== Macaca fascicularis Adenylyltransferase and sulfurtransferase MOCS3 (MOCS3) ==

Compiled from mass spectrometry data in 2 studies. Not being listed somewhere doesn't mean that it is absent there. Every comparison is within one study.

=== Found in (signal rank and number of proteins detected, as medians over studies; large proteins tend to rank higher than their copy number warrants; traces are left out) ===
spinal cord	rank 2300 of 5200 (1 study)
liver	rank 2900 of 4300 (1 study)
cerebral cortex	rank 3500 of 5300 (1 study)